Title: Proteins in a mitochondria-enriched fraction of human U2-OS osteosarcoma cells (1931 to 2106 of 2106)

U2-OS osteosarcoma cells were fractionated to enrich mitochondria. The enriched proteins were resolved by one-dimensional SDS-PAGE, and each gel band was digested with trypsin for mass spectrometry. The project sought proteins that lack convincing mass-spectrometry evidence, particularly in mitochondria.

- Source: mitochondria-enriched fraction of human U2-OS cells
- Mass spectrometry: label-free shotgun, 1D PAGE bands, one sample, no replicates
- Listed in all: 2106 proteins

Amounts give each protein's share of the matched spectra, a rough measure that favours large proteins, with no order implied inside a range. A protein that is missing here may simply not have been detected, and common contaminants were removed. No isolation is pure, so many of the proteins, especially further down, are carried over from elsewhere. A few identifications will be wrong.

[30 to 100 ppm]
gene name	accession	annotated in
AADAT	Q8N5Z0	mitochondrion
ABHD16A	O95870	membrane
ACOT13	Q9NPJ3	cytoplasm and cytosol
ACOT8	O14734	peroxisome
ADAM17	P78536	cell membrane
ADGRL2	O95490	postsynaptic cell membrane
AKR1B1	P15121	cytoplasm
AMFR	Q9UKV5	endoplasmic reticulum
AP1M1	Q9BXS5	Golgi and cytoplasmic vesicle
ARCN1	P48444	cytoplasm and Golgi
ARF6	P62330	cytoplasm and cytosol
ARL10	Q8N8L6	
ARPC4	P59998	cytoplasm and cytoskeleton
ATP11A	P98196	cell membrane and early endosome
ATP13A2	Q9NQ11	lysosome and late endosome membrane
ATP2A2	P16615	endoplasmic reticulum and sarcoplasmic reticulum membrane
ATP6V1E1	P36543	apical cell membrane and cytoplasmic vesicle
ATP6V1H	Q9UI12	cytoplasmic vesicle and clathrin-coated vesicle membrane
ATP9A	O75110	early endosome membrane and recycling endosome membrane
B3GLCT	Q6Y288	endoplasmic reticulum
BNIP1	Q12981	endoplasmic reticulum and mitochondrion
CADM1	Q9BY67	cell membrane and synapse
CAPZA2	P47755	
CD2AP	Q9Y5K6	cytoplasm and cytoskeleton
CHCHD1	Q96BP2	mitochondrion and nucleus
CHMP2A	O43633	late endosome membrane and nucleus
CIRBP	Q14011	nucleus and nucleoplasm
CLCC1	Q96S66	endoplasmic reticulum
CLEC16A	Q2KHT3	endosome membrane and lysosome
CNOT9	Q92600	nucleus and cytoplasm
COA6	Q5JTJ3	mitochondrion
COASY	Q13057	cytoplasm and mitochondrion
COG1	Q8WTW3	Golgi
COPZ1	P61923	cytoplasm and Golgi
COQ4	Q9Y3A0	mitochondrion
CORO1B	Q9BR76	cytoplasm and cytoskeleton
CRIP2	P52943	
CROT	Q9UKG9	peroxisome
CSNK1A1	P48729	cytoplasm and cytoskeleton
DAD1	P61803	endoplasmic reticulum
DECR2	Q9NUI1	peroxisome
DHX36	Q9H2U1	nucleus and cytoplasm
DNAJB6	O75190	cytoplasm and perinuclear region
DNAJC19	Q96DA6	mitochondrion
DYNC1LI2	O43237	cytoplasm and cytoskeleton
DYNLT1	P63172	Golgi and cytoplasm
EIF1B/EIF1	O60739	
EIF3E	P60228	cytoplasm and nucleus
ENDOG	Q14249	mitochondrion
ERBIN	Q96RT1	cell junction and hemidesmosome
EXOSC6	Q5RKV6	cytoplasm and nucleus
FAM91A1	Q658Y4	Golgi and cytoplasmic vesicle
FARS2	O95363	mitochondrion
FDX2	Q6P4F2	mitochondrion
FHOD1	Q9Y613	cytoplasm and cytoskeleton
GALC	P54803	lysosome
GALNT14	Q96FL9	Golgi
GLIPR2	Q9H4G4	Golgi
GNA13	Q14344	cell membrane and melanosome
GSDME	O60443	cell membrane and cytoplasm
H1-10	Q92522	nucleus and chromosome
H2AX	P16104	nucleus and chromosome
HEATR1	Q9H583	nucleus and nucleolus
HSPA14	Q0VDF9	cytoplasm and cytosol
HSPH1	Q92598	cytoplasm
IGF1R	P08069	cell membrane
ITPA	Q9BY32	cytoplasm
KIDINS220	Q9ULH0	membrane and late endosome
KIF11	P52732	cytoplasm and cytoskeleton
LAMTOR2	Q9Y2Q5	late endosome membrane and lysosome
LIN7C	Q9NUP9	cell membrane and basolateral cell membrane
LLGL1	Q15334	early endosome membrane and Golgi
LPCAT3	Q6P1A2	endoplasmic reticulum
LRRC8E	Q6NSJ5	cell membrane and endoplasmic reticulum
LSM14B	Q9BX40	cytoplasm and cytoplasmic ribonucleoprotein granule
LYPLAL1	Q5VWZ2	cytoplasm and cytosol
M6PR	P20645	lysosome
MAN1A1	P33908	Golgi
MAP7D1	Q3KQU3	cytoplasm and cytoskeleton
MCEE	Q96PE7	mitochondrion
MIGA2	Q7L4E1	mitochondrion
MPV17L2	Q567V2	membrane and mitochondrion
MRPS21	P82921	mitochondrion
MSRA	Q9UJ68	mitochondrion and cytoplasm
MXRA7	P84157	membrane
MYO18A	Q92614	Golgi and cytoplasm
NAXD	Q8IW45	mitochondrion
NDUFAF6	Q330K2	mitochondrion and cytoplasm
NDUFB3	O43676	mitochondrion
NDUFB7	P17568	mitochondrion
NDUFC2	O95298	mitochondrion
NFKB2	Q00653	nucleus and cytoplasm
NHERF1	O14745	cytoplasm and apical cell membrane
NHERF2	Q15599	endomembrane system and nucleus
NIF3L1	Q9GZT8	cytoplasm and nucleus
NUDT9	Q9BW91	mitochondrion
NUP160	Q12769	nucleus and nuclear pore complex
OGFOD3	Q6PK18	membrane
OSBPL3	Q9H4L5	endoplasmic reticulum and cytoplasm
PAK4	O96013	cytoplasm
PDXP	Q96GD0	cytoplasm and cytosol
PEBP1	P30086	cytoplasm
PFN1	P07737	cytoplasm and cytoskeleton
PGD	P52209	cytoplasm
PLK1	P53350	nucleus and chromosome
PLPBP	O94903	
PLXNA1	Q9UIW2	cell membrane
POGLUT1	Q8NBL1	endoplasmic reticulum
POGLUT2	Q6UW63	endoplasmic reticulum
POLR2C	P19387	nucleus
PPTC7	Q8NI37	mitochondrion
PROCR	Q9UNN8	membrane
PSMA6	P60900	cytoplasm and nucleus
PSMB3	P49720	cytoplasm and nucleus
PSMD7	P51665	
PTGES3	Q15185	cytoplasm
PTP4A1	Q93096	cell membrane and early endosome
PTPRS	Q13332	cell membrane and cell projection
RAB29	O14966	cell membrane and cytoplasm
RAB3GAP1	Q15042	cytoplasm and endoplasmic reticulum
RAB43	Q86YS6	cytoplasmic vesicle and phagosome
RABAC1	Q9UI14	cell membrane and cytoplasm
RBM14	Q96PK6	nucleus and nucleolus
RBM3	P98179	nucleus and cytoplasm
REEP4	Q9H6H4	endoplasmic reticulum
ROCK1	Q13464	cytoplasm and cytoskeleton
RP2	O75695	cell membrane and cell projection
RPL22	P35268	cytoplasm
RPS14	P62263	cytoplasm and nucleus
RPS27	P42677	cytoplasm and nucleus
RRM2	P31350	cytoplasm and nucleus
RUVBL2	Q9Y230	nucleus and nucleoplasm
SDC1	P18827	membrane and secreted
SDF2	Q99470	secreted
SDHAF2	Q9NX18	mitochondrion
SDHAF3	Q9NRP4	mitochondrion
SEC13	P55735	cytoplasmic vesicle and copii-coated vesicle membrane
SEC23B	Q15437	cytoplasmic vesicle and copii-coated vesicle membrane
SF3B1	O75533	nucleus
SF3B2	Q13435	nucleus
SF3B6	Q9Y3B4	nucleus
SKIC8	Q9GZS3	nucleus and cytoplasm
SLC25A26	Q70HW3	mitochondrion
SLC25A51	Q9H1U9	mitochondrion
SLC29A1	Q99808	basolateral cell membrane and apical cell membrane
SLC35F2	Q8IXU6	membrane
SLC41A3	Q96GZ6	mitochondrion
SMC2	O95347	nucleus and cytoplasm
SMCHD1	A6NHR9	chromosome
SNRPD2	P62316	cytoplasm and cytosol
SNTB2	Q13425	membrane and cytoplasmic vesicle
SNU13	P55769	nucleus and nucleolus
ST13/ST13P4	P50502	cytoplasm
STARD7	Q9NQZ5	mitochondrion
TGM2	P21980	cytoplasm and cytosol
THEM4	Q5T1C6	cell membrane and cell projection
TIMM13	Q9Y5L4	mitochondrion
TIMM8A	O60220	mitochondrion
TMEM177	Q53S58	mitochondrion
TMEM223	A0PJW6	mitochondrion
TMEM245	Q9H330	membrane
TP53I11	O14683	membrane
TRIP13	Q15645	
TRIT1	Q9H3H1	mitochondrion and cytoplasm
TRMT112	Q9UI30	nucleus and nucleoplasm
TRMT2B	Q96GJ1	mitochondrion
TUBB3	Q13509	cytoplasm and cytoskeleton
UBE2K	P61086	cytoplasm
UQCR10	Q9UDW1	mitochondrion
USP14	P54578	cytoplasm and cell membrane
USP24	Q9UPU5	
VASP	P50552	cytoplasm and cytoskeleton
VPS13A	Q96RL7	mitochondrion and endoplasmic reticulum
WNK1	Q9H4A3	cytoplasm and nucleus
YIF1A	O95070	endoplasmic reticulum and Golgi
YWHAG	P61981	cytoplasm and cytosol